== Plasma small molecules in fasted young adult male PAPPA heterozygous mice ==

PAPPA is a metalloprotease that releases IGF-1 from its binding protein IGFBP-4, increasing local IGF signalling. Knockout of PAPPA reduces body size and extends lifespan in mice. Male heterozygotes, used here as controls, were fasted for 4 hours before plasma collection and untargeted LC-MS in positive ion mode.

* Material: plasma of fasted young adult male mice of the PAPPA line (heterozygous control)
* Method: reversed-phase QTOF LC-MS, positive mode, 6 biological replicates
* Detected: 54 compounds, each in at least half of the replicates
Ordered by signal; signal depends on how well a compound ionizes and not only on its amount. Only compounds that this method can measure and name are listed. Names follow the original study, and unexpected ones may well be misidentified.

rank	name
1	Leucine
2	Isoleucine
3	Tyrosine
4	Butyrylcarnitine (tentative)
5	Glucose
6	Carnitine
7	Pyridoxal
8	LPC 16:0
9	CAR 3:0 (tentative)
10	5-Aminopentanoic acid
11	Valine
12	Isovalerylcarnitine (tentative)
13	MG 18:1
14	Cholesterol
15	Tryptophan
16	Hexanoylcarnitine (tentative)
17	Pantothenic acid
18	Citric acid
19	Creatine
20	Proline
21	Pipecolic acid
22	Thymidine
23	Uric acid
24	Azelaic acid
25	Phenylalanine
26	N-Acetylserine
27	5-Hydroxytryptophan
28	N-Acetylphenylalanine
29	Deoxyuridine
30	Elaidic acid
31	N-Acetyltryptophan
32	Urocanic acid
33	LPC 20:0
34	Epinephrine
35	Suberic acid
36	Uridine
37	Choline
38	Glutathione disulfide
39	Prostaglandin E2
40	1-Methyladenosine
41	Guanine
42	Lysine
43	CAR 12:0
44	AMP
45	3-Hydroxybenzaldehyde
46	LPE 18:0
47	Progesterone
48	1-Methylnicotinamide
49	Sarcosine
50	Glycocholic acid
51	DG 16:0_16:0
52	4-Pyridoxic acid
53	Norepinephrine
54	Ornithine

The strongest signals come from branched-chain amino acids, tyrosine, short-chain acylcarnitines and glucose. Pyridoxal and pantothenic acid, vitamin-derived compounds, also rank relatively high. Peak areas depend on ionisation, so this order is not a concentration ranking.